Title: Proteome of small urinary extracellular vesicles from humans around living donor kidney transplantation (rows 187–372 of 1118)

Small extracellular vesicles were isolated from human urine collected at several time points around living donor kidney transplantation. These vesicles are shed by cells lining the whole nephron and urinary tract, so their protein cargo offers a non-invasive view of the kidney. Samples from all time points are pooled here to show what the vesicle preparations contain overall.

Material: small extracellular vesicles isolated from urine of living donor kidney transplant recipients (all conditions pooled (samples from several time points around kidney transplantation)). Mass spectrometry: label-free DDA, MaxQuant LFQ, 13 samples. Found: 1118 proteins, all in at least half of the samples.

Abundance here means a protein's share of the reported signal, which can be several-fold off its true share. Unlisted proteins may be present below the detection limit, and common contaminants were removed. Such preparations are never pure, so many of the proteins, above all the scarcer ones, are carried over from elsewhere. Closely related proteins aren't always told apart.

rank	gene	protein_name	amount (%)	known_location
187	DDX21	Nucleolar RNA helicase 2	0.072	nucleus and nucleolus
188	LAMP1	Lysosome-associated membrane glycoprotein 1	0.072	lysosome and endosome membrane
189	CD2AP	CD2-associated protein	0.072	cytoplasm and cytoskeleton
190	MYL6	Myosin light polypeptide 6	0.07	
191	MELTF	Melanotransferrin	0.07	cell membrane
192	APOA4	Apolipoprotein A-IV	0.069	secreted
193	BAIAP2	BAR/IMD domain-containing adapter protein 2	0.069	cytoplasm and membrane
194	MDH1	Malate dehydrogenase, cytoplasmic	0.069	cytoplasm and cytosol
195	RAB14	Ras-related protein Rab-14	0.068	recycling endosome and early endosome membrane
196	BCAM	Basal cell adhesion molecule	0.067	cell membrane
197	ATP1B1	Sodium/potassium-transporting ATPase subunit beta-1	0.067	cell membrane and apical cell membrane
198	SLC3A2	Amino acid transporter heavy chain SLC3A2	0.066	apical cell membrane and cell membrane
199	GSTP1	Glutathione S-transferase P	0.065	cytoplasm and mitochondrion
200	AQP2	Aquaporin-2	0.064	apical cell membrane and basolateral cell membrane
201	PLG	Plasminogen	0.064	secreted
202	H2BC4/H2BC12/H2BC12L/…	Histone H2B type 1-C/E/F/G/I	0.062	nucleus and chromosome
203	BASP1	Brain acid soluble protein 1	0.062	cell membrane and cell projection
204	MITD1	MIT domain-containing protein 1	0.061	late endosome membrane and midbody
205	CST3	Cystatin-C	0.061	secreted
206	AKR1A1	Aldo-keto reductase family 1 member A1	0.06	cytoplasm and cytosol
207	YWHAE	14-3-3 protein epsilon	0.06	nucleus and cytoplasm
208	CRIM1	Cysteine-rich motor neuron 1 protein	0.06	secreted and cell membrane
209	PGA3/PGA5/PGA4	Pepsin A-3	0.06	secreted
210	VMO1	Vitelline membrane outer layer protein 1 homolog	0.059	secreted
211	SHMT1	Serine hydroxymethyltransferase, cytosolic	0.059	cytoplasm
212	CD81	CD81 antigen	0.059	cell membrane and basolateral cell membrane
213	ACTC1/ACTA1/ACTA2/…	Actin, alpha cardiac muscle 1	0.059	cytoplasm and cytoskeleton
214	ANO6	Anoctamin-6	0.058	cell membrane
215	HSPB1	Heat shock protein beta-1	0.058	cytoplasm and nucleus
216	SMIM24	Small integral membrane protein 24	0.057	membrane
217	RAB5C	Ras-related protein Rab-5C	0.056	cell membrane and early endosome membrane
218	ANXA7	Annexin A7	0.056	
219	FN1	Fibronectin	0.056	secreted and extracellular space
220	GPI	Glucose-6-phosphate isomerase	0.055	cytoplasm and secreted
221	SORD	Sorbitol dehydrogenase	0.055	mitochondrion and cell projection
222	SERPINF1	Pigment epithelium-derived factor	0.055	secreted and melanosome
223	ROBO4	Roundabout homolog 4	0.054	
224	DBN1	Drebrin	0.054	cytoplasm and cell projection
225	RBP4	Retinol-binding protein 4	0.053	secreted
226	CLIC1	Chloride intracellular channel protein 1	0.053	nucleus and cytoplasm
227	AQP1	Aquaporin-1	0.053	cell membrane
228	KLK3	Prostate-specific antigen	0.053	secreted
229	APOA1	Apolipoprotein A-I	0.052	secreted
230	SPP1	Osteopontin	0.052	secreted
231	CBR1	Carbonyl reductase [NADPH] 1	0.052	cytoplasm
232	PRDX6	Peroxiredoxin-6	0.052	cytoplasm and lysosome
233	UEVLD	Ubiquitin-conjugating enzyme E2 variant 3	0.052	
234	MVB12A	Multivesicular body subunit 12A	0.051	cytoplasm and nucleus
235	QSOX1	Sulfhydryl oxidase 1	0.051	Golgi and secreted
236	C11orf52	Uncharacterized protein C11orf52	0.051	
237	FRK	Tyrosine-protein kinase FRK	0.05	cytoplasm and nucleus
238	NCL	Nucleolin	0.05	nucleus and nucleolus
239	SEMG1	Semenogelin-1	0.05	secreted
240	MYO6	Unconventional myosin-VI	0.05	Golgi and nucleus
241	CPM	Carboxypeptidase M	0.05	cell membrane
242	CA4	Carbonic anhydrase 4	0.049	cell membrane
243	FGA	Fibrinogen alpha chain	0.049	secreted
244	CAPN5	Calpain-5	0.049	
245	RPL13A	Large ribosomal subunit protein uL13	0.049	cytoplasm
246	CTSD	Cathepsin D	0.048	lysosome and melanosome
247	FGG	Fibrinogen gamma chain	0.048	secreted
248	EPS8L1	Epidermal growth factor receptor kinase substrate 8-like protein 1	0.048	cytoplasm
249	RNASE2	Non-secretory ribonuclease	0.048	lysosome and cytoplasmic granule
250	ITGB1	Integrin beta-1	0.047	cell membrane and cell projection
251	RAB10	Ras-related protein Rab-10	0.047	cytoplasmic vesicle membrane and Golgi
252	RAP1B/RAP1BL	Ras-related protein Rap-1b	0.047	cell membrane and cytoplasm
253	S100A9	Protein S100-A9	0.047	secreted and cytoplasm
254	PDZK1IP1	PDZK1-interacting protein 1	0.047	apical cell membrane
255	WDR1	WD repeat-containing protein 1	0.047	cytoplasm and cytoskeleton
256	ITM2B	Integral membrane protein 2B	0.047	Golgi and cell membrane
257	PDCD6	Programmed cell death protein 6	0.046	endoplasmic reticulum and cytoplasmic vesicle
258	GNAI1	Guanine nucleotide-binding protein G(i) subunit alpha-1	0.046	nucleus and cytoplasm
259	RAB1A	Ras-related protein Rab-1A	0.045	Golgi and endoplasmic reticulum
260	ACP2	Lysosomal acid phosphatase	0.045	lysosome
261	SLC5A2	Sodium/glucose cotransporter 2	0.045	apical cell membrane
262	RPL18A	Large ribosomal subunit protein eL20	0.044	cytoplasm
263	PROZ	Vitamin K-dependent protein Z	0.044	secreted
264	TKFC	Triokinase/FMN cyclase	0.043	
265	PSAP	Prosaposin	0.043	lysosome and secreted
266	GNAI3	Guanine nucleotide-binding protein G(i) subunit alpha-3	0.042	cytoplasm and cell membrane
267	NUTF2	Nuclear transport factor 2	0.042	cytoplasm and cytosol
268	RPS3	Small ribosomal subunit protein uS3	0.042	cytoplasm and nucleus
269	SOD1	Superoxide dismutase [Cu-Zn]	0.042	cytoplasm and nucleus
270	PTPN13	Tyrosine-protein phosphatase non-receptor type 13	0.041	cytoplasm and cytoskeleton
271	SLC44A4	Choline transporter-like protein 4	0.041	membrane and apical cell membrane
272	RPL5	Large ribosomal subunit protein uL18	0.041	cytoplasm and nucleus
273	CFB	Complement factor B	0.04	secreted and cell surface
274	RPL17	Large ribosomal subunit protein uL22	0.04	cytoplasm
275	HP	Haptoglobin	0.04	secreted
276	HLA-A	HLA class I histocompatibility antigen, A alpha chain	0.04	cell membrane and endoplasmic reticulum
277	PTPRO	Receptor-type tyrosine-protein phosphatase O	0.04	membrane
278	PRSS8	Prostasin	0.04	cell membrane and secreted
279	RAB7A	Ras-related protein Rab-7a	0.04	cytoplasmic vesicle and phagosome membrane
280	RRAS2	Ras-related protein R-Ras2	0.039	cell membrane and Golgi
281	H3-3A	Histone H3.3	0.039	nucleus and chromosome
282	HPN	Serine protease hepsin	0.039	cell membrane and apical cell membrane
283	RPS3A	Small ribosomal subunit protein eS1	0.038	cytoplasm and nucleus
284	PGAM1	Phosphoglycerate mutase 1	0.038	
285	IDH1	Isocitrate dehydrogenase [NADP] cytoplasmic	0.038	cytoplasm and cytosol
286	PTGDS	Prostaglandin-H2 D-isomerase	0.038	rough endoplasmic reticulum and nucleus
287	HNRNPU	Heterogeneous nuclear ribonucleoprotein U	0.038	nucleus and chromosome
288	GOT1	Aspartate aminotransferase, cytoplasmic	0.036	cytoplasm
289	F2	Prothrombin	0.036	secreted and extracellular space
290	MYO1D	Unconventional myosin-Id	0.036	cytoplasm and perikaryon
291	CYBRD1	Plasma membrane ascorbate-dependent reductase CYBRD1	0.035	cell membrane and apical cell membrane
292	ASAH1	Acid ceramidase	0.035	lysosome and secreted
293	CMBL	Carboxymethylenebutenolidase homolog	0.035	cytoplasm and cytosol
294	MUC4	Mucin-4	0.035	cell membrane and secreted
295	FGB	Fibrinogen beta chain	0.035	secreted
296	FBP1	Fructose-1,6-bisphosphatase 1	0.034	
297	RAB35	Ras-related protein Rab-35	0.034	cell membrane and membrane
298	NHERF2	Na(+)/H(+) exchange regulatory cofactor NHE-RF2	0.034	endomembrane system and nucleus
299	RPL21	Large ribosomal subunit protein eL21	0.034	cytoplasm and cytosol
300	CC2D1A	Coiled-coil and C2 domain-containing protein 1A	0.034	cytoplasm and nucleus
301	CLTC	Clathrin heavy chain 1	0.034	cytoplasmic vesicle membrane and membrane
302	UBA1	Ubiquitin-like modifier-activating enzyme 1	0.034	cytoplasm and mitochondrion
303	CACNA2D1	Voltage-dependent calcium channel subunit alpha-2/delta-1	0.034	membrane and cell membrane
304	HPX	Hemopexin	0.033	secreted
305	MPST	3-mercaptopyruvate sulfurtransferase	0.033	cytoplasm and mitochondrion
306	CD55	Complement decay-accelerating factor	0.033	cell membrane and secreted
307	GRN	Progranulin	0.033	secreted and lysosome
308	PACSIN3	Protein kinase C and casein kinase substrate in neurons protein 3	0.033	cytoplasm and cell membrane
309	PLSCR1	Phospholipid scramblase 1	0.033	cell membrane and nucleus
310	AGT	Angiotensinogen	0.033	secreted
311	SCARB2	Lysosome membrane protein 2	0.033	lysosome
312	GNA13	Guanine nucleotide-binding protein subunit alpha-13	0.033	cell membrane and melanosome
313	ATP6V1B1	V-type proton ATPase subunit B, kidney isoform	0.033	apical cell membrane and basolateral cell membrane
314	YWHAB	14-3-3 protein beta/alpha	0.032	cytoplasm and melanosome
315	FLOT1	Flotillin-1	0.032	cell membrane and endosome
316	SLC5A12	Sodium-coupled monocarboxylate transporter 2	0.032	apical cell membrane
317	IGKV3-20	Immunoglobulin kappa variable 3-20	0.032	secreted and cell membrane
318	CPN2	Carboxypeptidase N subunit 2	0.032	secreted
319	IGKV3D-11/IGKV3-11	Immunoglobulin kappa variable 3D-11	0.032	secreted and cell membrane
320	KIF5B	Kinesin-1 heavy chain	0.032	cytoplasm and cytoskeleton
321	ACTN4	Alpha-actinin-4	0.032	nucleus and cytoplasm
322	HSP90AA1	Heat shock protein HSP 90-alpha	0.031	nucleus and cytoplasm
323	SUSD2	Sushi domain-containing protein 2	0.031	cell membrane
324	TTR	Transthyretin	0.031	secreted and cytoplasm
325	ABHD14B	Putative protein-lysine deacylase ABHD14B	0.031	cytoplasm and nucleus
326	SLC15A2	Solute carrier family 15 member 2	0.031	apical cell membrane and cytoplasmic vesicle
327	LRG1	Leucine-rich alpha-2-glycoprotein	0.031	secreted
328	DHX9	ATP-dependent RNA helicase A	0.031	nucleus and nucleoplasm
329	SERPINF2	Alpha-2-antiplasmin	0.031	secreted
330	AKR1B1	Aldo-keto reductase family 1 member B1	0.031	cytoplasm
331	RALB	Ras-related protein Ral-B	0.031	cell membrane and midbody
332	YES1	Tyrosine-protein kinase Yes	0.03	cell membrane and cytoplasm
333	ATP6AP2	Renin receptor	0.03	endoplasmic reticulum and lysosome
334	STXBP2	Syntaxin-binding protein 2	0.03	
335	LDHA	L-lactate dehydrogenase A chain	0.03	cytoplasm
336	GNAQ	Guanine nucleotide-binding protein G(q) subunit alpha	0.03	cell membrane and Golgi
337	RAB11B/RAB11A	Ras-related protein Rab-11B	0.029	recycling endosome membrane and cytoplasmic vesicle
338	FGL2	Fibroleukin	0.029	secreted
339	RPS26/RPS26P11	Small ribosomal subunit protein eS26	0.029	cytoplasm and cytosol
340	SMO	Protein smoothened	0.029	cell membrane and cell projection
341	ATP12A	Potassium-transporting ATPase alpha chain 2	0.029	apical cell membrane
342	RPL27A	Large ribosomal subunit protein uL15	0.029	cytoplasm
343	EEF2	Elongation factor 2	0.028	cytoplasm and nucleus
344	DDX46	Probable ATP-dependent RNA helicase DDX46	0.028	nucleus and cajal body
345	SEMG2	Semenogelin-2	0.028	secreted
346	SARG	Specifically androgen-regulated gene protein	0.027	cytoplasm
347	CAB39	Calcium-binding protein 39	0.027	cytoplasm
348	YWHAG	14-3-3 protein gamma	0.027	cytoplasm and cytosol
349	CHMP6	Charged multivesicular body protein 6	0.027	endomembrane system and endosome membrane
350	GSTM3	Glutathione S-transferase Mu 3	0.027	cytoplasm
351	GPRC5A	Retinoic acid-induced protein 3	0.027	cell membrane and cytoplasmic vesicle membrane
352	SLC6A19	Sodium-dependent neutral amino acid transporter B(0)AT1	0.027	cell membrane and apical cell membrane
353	SLC36A2	Proton-coupled amino acid transporter 2	0.027	cell membrane and endoplasmic reticulum
354	ATP6V1B2	V-type proton ATPase subunit B, brain isoform	0.027	apical cell membrane and melanosome
355	SNAP23	Synaptosomal-associated protein 23	0.027	cell membrane and synapse
356	TOLLIP	Toll-interacting protein	0.027	cytoplasm and endosome
357	DDC	Aromatic-L-amino-acid decarboxylase	0.027	
358	TPM1	Tropomyosin alpha-1 chain	0.026	cytoplasm and cytoskeleton
359	CLIC4	Chloride intracellular channel protein 4	0.026	cytoplasm and cytoskeleton
360	CHMP1A	Charged multivesicular body protein 1a	0.026	cytoplasm and endosome membrane
361	IGFBP2	Insulin-like growth factor-binding protein 2	0.026	secreted
362	A1BG	Alpha-1B-glycoprotein	0.025	secreted
363	S100A11	Protein S100-A11	0.025	cytoplasm and nucleus
364	PARK7	Parkinson disease protein 7	0.025	cell membrane and cytoplasm
365	MIF	Macrophage migration inhibitory factor	0.025	secreted and cytoplasm
366	CSPG4	Chondroitin sulfate proteoglycan 4	0.025	cell membrane and apical cell membrane
367	ITGAV	Integrin alpha-V	0.025	cell membrane and cell junction
368	SMIM5	Small integral membrane protein 5	0.025	membrane
369	CAPG	Macrophage-capping protein	0.025	nucleus and cytoplasm
370	GPD1	Glycerol-3-phosphate dehydrogenase [NAD(+)], cytoplasmic	0.025	cytoplasm
371	RPL35A	Large ribosomal subunit protein eL33	0.025	cytoplasm
372	THBS1	Thrombospondin-1	0.025	secreted and cell surface